At3g45830 unknown protein, Arabidopsis thaliana

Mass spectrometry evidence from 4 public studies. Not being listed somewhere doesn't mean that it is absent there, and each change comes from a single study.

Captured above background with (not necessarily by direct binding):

  TRB1-GFP pull-down vs EDS1-GFP background control — anti-GFP pull-downs from nuclei-enriched extracts of leaves of transgenic Arabidopsis thaliana plants — 3.3x (n=3)
  TRB3-GFP pull-down vs EDS1-GFP background control — anti-GFP pull-downs from nuclei-enriched extracts of leaves of transgenic Arabidopsis thaliana plants — 3x (n=3)
  VRN1-FLAG line #37 IP vs IP in wild type without the transgene — anti-FLAG immunoprecipitates from crosslinked nuclei of Arabidopsis thaliana seedlings — 5.3x (n=2)
  PININ-TurboID vs TurboID-YFP control — streptavidin pull-downs from 10-day-old Arabidopsis thaliana seedlings — quantified only in PININ-TurboID (n=3)
  CHR4 pull-down vs YFP alone — GFP-trap pull-downs from nuclei of Arabidopsis thaliana shoot tissue — 140x (n=3)